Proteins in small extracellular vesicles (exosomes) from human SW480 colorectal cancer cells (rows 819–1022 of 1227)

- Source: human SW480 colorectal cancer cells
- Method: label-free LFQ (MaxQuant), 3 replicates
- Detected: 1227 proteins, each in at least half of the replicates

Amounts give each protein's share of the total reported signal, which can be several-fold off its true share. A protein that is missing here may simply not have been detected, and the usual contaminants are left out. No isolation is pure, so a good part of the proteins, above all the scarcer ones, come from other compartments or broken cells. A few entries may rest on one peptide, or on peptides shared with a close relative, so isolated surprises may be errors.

Gene	Name	Share (ppm)	Found in	Known location
NOTCH2	Neurogenic locus notch homolog protein 2	55	3/3	cell membrane and nucleus
TMEM30A	Cell cycle control protein 50A	55	3/3	membrane and cell membrane
PTPRE	Receptor-type tyrosine-protein phosphatase epsilon	54	3/3	cell membrane and cytoplasm
HPCAL1	Hippocalcin-like protein 1	54	3/3	membrane
TSPAN14	Tetraspanin-14	54	3/3	cell membrane
ETF1	Eukaryotic peptide chain release factor subunit 1	54	3/3	cytoplasm
PTPRK	Receptor-type tyrosine-protein phosphatase kappa	53	3/3	
ZYX	Zyxin	53	3/3	cytoplasm and cytoskeleton
PPFIA1	Liprin-alpha-1	53	3/3	cytoplasm and cell cortex
PIN4	Peptidyl-prolyl cis-trans isomerase NIMA-interacting 4	53	2/3	nucleus and nucleolus
RPL19	Ribosomal protein L19	53	3/3	
CARHSP1	Calcium-regulated heat-stable protein 1	53	3/3	cytoplasm and p-body
PSMD10	26S proteasome non-ATPase regulatory subunit 10	53	3/3	
RPL23	Large ribosomal subunit protein uL14	53	3/3	cytoplasm
CYCS	Cytochrome c	53	3/3	
EIF4E	Eukaryotic translation initiation factor 4E	52	3/3	cytoplasm and p-body
FAS	Tumor necrosis factor receptor superfamily member 6	52	3/3	cell membrane and membrane raft
TBC1D10B	TBC1 domain family member 10B	52	3/3	cytoplasm and cell membrane
NUTF2	Nuclear transport factor 2	52	3/3	cytoplasm and cytosol
EPRS1	Bifunctional glutamate/proline--tRNA ligase	51	3/3	cytoplasm and cytosol
MARS1	Methionine--tRNA ligase, cytoplasmic	51	3/3	cytoplasm and cytosol
RPL22	Large ribosomal subunit protein eL22	51	3/3	cytoplasm
CMPK1	UMP-CMP kinase	51	3/3	nucleus and cytoplasm
SLC39A14	Zinc transporter ZIP14	51	3/3	
EXOC3	Exocyst complex component 3	50	3/3	cytoplasm and perinuclear region
TAX1BP3	Tax1-binding protein 3	50	3/3	cytoplasm and nucleus
ABCC1	Multidrug resistance-associated protein 1	50	3/3	cell membrane and basolateral cell membrane
MPP7	MAGUK p55 subfamily member 7	50	3/3	membrane and lateral cell membrane
TKFC	Triokinase/FMN cyclase	49	3/3	
USP14	Ubiquitin carboxyl-terminal hydrolase 14	49	3/3	cytoplasm and cell membrane
EDAR	Tumor necrosis factor receptor superfamily member EDAR	49	3/3	membrane
PPP2R5C	Serine/threonine-protein phosphatase 2A 56 kDa regulatory subunit gamma isoform	49	3/3	
AP1G1	AP-1 complex subunit gamma-1	49	3/3	Golgi and cytoplasmic vesicle
ABCE1	ATP-binding cassette sub-family E member 1	48	3/3	cytoplasm and mitochondrion
BANF1	Barrier-to-autointegration factor	48	3/3	nucleus and chromosome
PRMT5	Protein arginine N-methyltransferase 5	48	3/3	cytoplasm and nucleus
SLC7A6	Y+L amino acid transporter 2	48	3/3	cell membrane
SHKBP1	SH3KBP1 binding protein 1, isoform CRA_c (SH3KBP1-binding protein 1)	48	3/3	
RPS15	40S ribosomal protein S15	47	3/3	
RPL11	Large ribosomal subunit protein uL5	47	3/3	nucleus and nucleolus
PSMD14	26S proteasome non-ATPase regulatory subunit 14	47	3/3	
PSMD8	26S proteasome non-ATPase regulatory subunit 8	47	3/3	
MET	Hepatocyte growth factor receptor	47	3/3	membrane and secreted
AIMP1	Aminoacyl tRNA synthase complex-interacting multifunctional protein 1	47	3/3	nucleus and cytoplasm
RAB23	Ras-related protein Rab-23	47	3/3	cell membrane and cytoplasm
PDZD11	PDZ domain-containing protein 11	47	3/3	secreted and cytoplasm
EPS8L3	Epidermal growth factor receptor kinase substrate 8-like protein 3	47	3/3	cytoplasm
RPL35A	Large ribosomal subunit protein eL33	47	3/3	cytoplasm
RPL23A	Large ribosomal subunit protein uL23	46	3/3	cytoplasm and nucleus
CCNY	Cyclin-Y	46	3/3	cell membrane and nucleus
TUBA1C	Tubulin alpha chain	46	3/3	
SNX12	Sorting nexin-12	46	3/3	membrane
QARS1	Glutamine--tRNA ligase	46	3/3	cytoplasm and cytosol
COBL	Protein cordon-bleu	46	3/3	cell membrane and cytoplasm
HNRNPC	Heterogeneous nuclear ribonucleoproteins C1/C2	46	3/3	
DCXR	L-xylulose reductase	45	3/3	
VAMP8	Vesicle-associated membrane protein 8	45	2/3	lysosome and early endosome membrane
NECTIN2	Nectin-2	45	3/3	cell membrane
PSMB6	Proteasome subunit beta type-6	45	3/3	cytoplasm and nucleus
CHMP5	Charged multivesicular body protein 5	45	2/3	cytoplasm and cytosol
CUL5	Cullin-5	45	3/3	nucleus
DYNLRB1	Dynein light chain roadblock-type 1	45	3/3	cytoplasm and cytoskeleton
UGDH	UDP-glucose 6-dehydrogenase	45	3/3	
RPLP2	Large ribosomal subunit protein P2	44	3/3	
SLC12A4	Solute carrier family 12 member 4	44	3/3	cell membrane
PSMF1	Proteasome inhibitor PI31 subunit	44	3/3	
IQGAP3	Ras GTPase-activating-like protein IQGAP3	44	3/3	
AK2	Adenylate kinase 2, mitochondrial (AK 2) (EC 2.7.4.3) (ATP-AMP transphosphorylase 2) (ATP:AMP phosphotransferase) (Adenylate monophosphate kinase)	44	3/3	
LYPLA1	Acyl-protein thioesterase 1	44	3/3	
CUTA	Protein CutA	43	3/3	
DENR	Density-regulated protein	43	3/3	cytoplasm
BLVRB	Flavin reductase (NADPH)	43	3/3	cytoplasm
PLPBP	Pyridoxal phosphate homeostasis protein	43	3/3	
MYG1	MYG1 exonuclease	43	3/3	nucleus and nucleoplasm
RPL27A	Large ribosomal subunit protein uL15	43	2/3	cytoplasm
HLA-C	HLA class I histocompatibility antigen, C alpha chain	43	3/3	cell membrane and endoplasmic reticulum
MTOR	Serine/threonine-protein kinase mTOR	43	3/3	lysosome and endoplasmic reticulum
ATP2B1	Plasma membrane calcium-transporting ATPase 1	42	3/3	cell membrane and basolateral cell membrane
AP1M1	AP-1 complex subunit mu-1	42	3/3	Golgi and cytoplasmic vesicle
TXNIP	Thioredoxin-interacting protein	42	2/3	cytoplasm and nucleus
RPS17	Small ribosomal subunit protein eS17	42	3/3	cytoplasm and nucleus
DDR1	Epithelial discoidin domain-containing receptor 1	42	3/3	cell membrane and secreted
APEH	Acylamino-acid-releasing enzyme	42	2/3	
IDI1	Isopentenyl-diphosphate Delta-isomerase 1	42	3/3	peroxisome
CCM2	Cerebral cavernous malformations 2 protein	42	3/3	
GSPT1	Eukaryotic peptide chain release factor GTP-binding subunit ERF3A	42	3/3	
SMS	Spermine synthase	42	3/3	
PPP1R7	Protein phosphatase 1 regulatory subunit 7	42	3/3	
VAPA	Vesicle-associated membrane protein-associated protein A	41	3/3	endoplasmic reticulum and cell membrane
EIF4G2	Eukaryotic translation initiation factor 4 gamma 2 (Eukaryotic translation initiation factor 4 gamma, 2, isoform CRA_b)	41	3/3	
RAD23B	UV excision repair protein RAD23 homolog B	41	3/3	nucleus and cytoplasm
TOM1L1	TOM1-like protein 1	41	3/3	
PSMB7	Proteasome subunit beta type-7	41	3/3	cytoplasm and nucleus
EEPD1	Endonuclease/exonuclease/phosphatase family domain-containing protein 1	40	3/3	
AP2S1	AP-2 complex subunit sigma	40	3/3	
CDH13	Cadherin-13	40	3/3	cell membrane and cytoplasm
BOLA2	BolA-like protein 2	40	3/3	cytoplasm and nucleus
KPNA4	Importin subunit alpha-3	40	3/3	cytoplasm and nucleus
RRM1	Ribonucleoside-diphosphate reductase large subunit	40	3/3	cytoplasm
CLIC3	Chloride intracellular channel protein 3	40	3/3	nucleus and membrane
PSMC3	26S proteasome regulatory subunit 6A	40	3/3	
ARHGAP18	Rho GTPase-activating protein 18	40	3/3	cytoplasm
ULBP3	UL16-binding protein 3	40	3/3	cell membrane
RPL24	60S ribosomal protein L24	39	3/3	
HSD17B12	Very-long-chain 3-oxoacyl-CoA reductase	39	2/3	endoplasmic reticulum
PSMB4	Proteasome subunit beta type-4	39	3/3	cytoplasm and nucleus
PIR	Pirin	38	3/3	nucleus and cytoplasm
USP5	Ubiquitin carboxyl-terminal hydrolase 5	38	3/3	cytoplasm and stress granule
EIF3B	Eukaryotic translation initiation factor 3 subunit B	38	3/3	cytoplasm and stress granule
PODXL	Podocalyxin	38	3/3	apical cell membrane and cell projection
PRNP	Major prion protein	38	3/3	
SYT1	Synaptotagmin-1	38	3/3	cytoplasmic vesicle and secretory vesicle membrane
PSMC1	26S proteasome regulatory subunit 4	38	3/3	cytoplasm and nucleus
IGSF3	Immunoglobulin superfamily member 3	38	3/3	membrane
GNG10	Guanine nucleotide-binding protein G(I)/G(S)/G(O) subunit gamma-10	37	3/3	cell membrane
COPE	Coatomer subunit epsilon	37	3/3	cytoplasm and Golgi
PPP1CC	Serine/threonine-protein phosphatase (EC 3.1.3.16)	37	2/3	
RNF149	E3 ubiquitin-protein ligase RNF149	37	3/3	
PHLDB1	Pleckstrin homology-like domain family B member 1	37	2/3	
ACOT7	Cytosolic acyl coenzyme A thioester hydrolase	36	3/3	cytoplasm and cytosol
VPS26A	Vacuolar protein sorting-associated protein 26A	36	3/3	cytoplasm and endosome membrane
XPOT	Exportin-T	36	3/3	nucleus and cytoplasm
EMP3	Epithelial membrane protein 3	36	2/3	
EIF1AX	Eukaryotic translation initiation factor 1A, X-chromosomal	36	3/3	cytoplasm
RASA2	Ras GTPase-activating protein 2	36	3/3	cytoplasm and perinuclear region
DCTN1	Dynactin subunit 1	35	3/3	
TUBA1A	Tubulin alpha-1A chain	35	2/3	cytoplasm and cytoskeleton
PSMD12	26S proteasome non-ATPase regulatory subunit 12	35	2/3	
OSTF1	Osteoclast-stimulating factor 1	35	2/3	cytoplasm
BID	BH3-interacting domain death agonist	35	3/3	cytoplasm and mitochondrion
STX16	Syntaxin-16	35	2/3	
ZDHHC20	Palmitoyltransferase ZDHHC20	34	3/3	Golgi and cell membrane
ABCC4	ATP-binding cassette sub-family C member 4	34	3/3	basolateral cell membrane and apical cell membrane
RRM2	Ribonucleoside-diphosphate reductase subunit M2	34	3/3	cytoplasm and nucleus
EIF3A	Eukaryotic translation initiation factor 3 subunit A	34	3/3	cytoplasm
CMTM6	CKLF-like MARVEL transmembrane domain-containing protein 6	34	2/3	cell membrane and early endosome membrane
RPL36	Large ribosomal subunit protein eL36	34	3/3	cytoplasm and cytosol
TGFBI	Transforming growth factor-beta-induced protein ig-h3	34	2/3	secreted and extracellular space
LAD1	Ladinin-1 (Lad-1)	34	3/3	
HSPA5	Endoplasmic reticulum chaperone BiP	34	3/3	endoplasmic reticulum and melanosome
PPP2R2A	Serine/threonine-protein phosphatase 2A 55 kDa regulatory subunit B alpha isoform	33	3/3	
UBL3	Ubiquitin-like protein 3	33	3/3	cell membrane
VPS25	Vacuolar protein-sorting-associated protein 25	33	3/3	cytoplasm and endosome membrane
RPL28	Large ribosomal subunit protein eL28	33	3/3	cytoplasm
RPLP1	Large ribosomal subunit protein P1	33	2/3	
PDLIM1	PDZ and LIM domain protein 1	33	3/3	cytoplasm and cytoskeleton
PSMD1	26S proteasome non-ATPase regulatory subunit 1	33	2/3	
DDOST	Dolichyl-diphosphooligosaccharide--protein glycosyltransferase 48 kDa subunit	33	3/3	endoplasmic reticulum
IDE	Insulin-degrading enzyme	33	3/3	cytoplasm and cytosol
SLCO4A1	Solute carrier organic anion transporter family member	33	3/3	
GOLGA7B	Golgin subfamily A member 7B	32	3/3	cell membrane and Golgi
DDX6	Probable ATP-dependent RNA helicase DDX6	32	3/3	cytoplasm and p-body
SPR	Sepiapterin reductase	32	2/3	cytoplasm
LRCH1	Leucine-rich repeat and calponin homology domain-containing protein 1	32	3/3	cytoplasm
MEMO1	Protein MEMO1	32	3/3	
ATP9A	Probable phospholipid-transporting ATPase IIA	32	3/3	early endosome membrane and recycling endosome membrane
EEF1E1	Eukaryotic translation elongation factor 1 epsilon-1	32	3/3	cytoplasm and cytosol
ELOB	Elongin-B	32	3/3	nucleus
PSMD5	26S proteasome non-ATPase regulatory subunit 5	32	3/3	
ESYT1	Extended synaptotagmin-1	31	3/3	endoplasmic reticulum and cell membrane
DRG1	Developmentally-regulated GTP-binding protein 1	31	3/3	nucleus and cytoplasm
ACO1	Cytoplasmic aconitate hydratase	31	3/3	cytoplasm and cytosol
PAK4	Serine/threonine-protein kinase PAK 4	31	2/3	cytoplasm
SH3KBP1	SH3 domain-containing kinase-binding protein 1	31	3/3	
SEC24C	Protein transport protein Sec24C	31	3/3	cytoplasmic vesicle and copii-coated vesicle membrane
TUBB6	Tubulin beta-6 chain	31	2/3	cytoplasm and cytoskeleton
FRMD8	FERM domain-containing protein 8	31	3/3	cytoplasm and cytosol
FXYD6	FXYD domain-containing ion transport regulator 6	31	3/3	cell membrane
ACY1	Aminoacylase-1	31	2/3	cytoplasm
RPS6KA3	Ribosomal protein S6 kinase alpha-3	31	2/3	nucleus and cytoplasm
ARHGEF1	Rho guanine nucleotide exchange factor 1	30	3/3	
CNN3	Calponin-3	30	3/3	
DYNC1I2	Cytoplasmic dynein 1 intermediate chain 2	30	2/3	cytoplasm and cytoskeleton
SRC	Proto-oncogene tyrosine-protein kinase Src	30	2/3	cell membrane and mitochondrion
PRDX4	Peroxiredoxin-4	30	2/3	cytoplasm and endoplasmic reticulum
CORO7	Coronin-7	30	2/3	Golgi and cytoplasmic vesicle
AKR1C3	Aldo-keto reductase family 1 member C3 (Aldo-keto reductase family 1, member C3 (3-alpha hydroxysteroid dehydrogenase, type II), isoform CRA_a)	30	3/3	
CLTA	Clathrin light chain A	29	3/3	cytoplasmic vesicle membrane and membrane
RPL31	Large ribosomal subunit protein eL31	29	2/3	cytoplasm
TPM2	Tropomyosin beta chain	29	2/3	
ENOPH1	Enolase-phosphatase E1	29	3/3	cytoplasm and nucleus
RPL37A	60S ribosomal protein L37a (Ribosomal protein L37a, isoform CRA_c)	29	3/3	
DDB1	DNA damage-binding protein 1	29	3/3	cytoplasm and nucleus
EIF2S2	Eukaryotic translation initiation factor 2 subunit 2	29	2/3	cytoplasm and cytosol
PFDN2	Prefoldin subunit 2	29	2/3	nucleus and cytoplasm
JAK1	Tyrosine-protein kinase JAK1	29	3/3	endomembrane system
RPL38	60S ribosomal protein L38	29	2/3	
SCRN1	Secernin-1	29	3/3	cytoplasm
RPL32	60S ribosomal protein L32	29	3/3	
PSMC4	26S proteasome regulatory subunit 6B	28	3/3	cytoplasm and nucleus
CANX	Calnexin	28	2/3	endoplasmic reticulum and mitochondrion
RPS5	40S ribosomal protein S5	28	3/3	
EIF3E	Eukaryotic translation initiation factor 3 subunit E	28	3/3	cytoplasm and nucleus
CNNM4	Metal transporter CNNM4	28	3/3	cell membrane
ADH5	Alcohol dehydrogenase class-3	28	2/3	cytoplasm
HNRNPD	Heterogeneous nuclear ribonucleoprotein D0	28	3/3	nucleus and cytoplasm
COPZ1	Coatomer subunit zeta-1	28	3/3	
ATP6V1E1	V-type proton ATPase subunit E 1	27	3/3	apical cell membrane and cytoplasmic vesicle
SPTBN2	Spectrin beta chain, non-erythrocytic 2	27	3/3	cytoplasm and cytoskeleton
BZW2	Basic leucine zipper and W2 domain-containing protein 2	27	2/3	
RTCB	RNA-splicing ligase RtcB homolog	27	3/3	nucleus and cytoplasm
ABR	Active breakpoint cluster region-related protein	27	2/3	
PTBP1	Polypyrimidine tract-binding protein 1	27	3/3	nucleus
PLIN3	Perilipin-3	26	2/3	lipid droplet and endosome membrane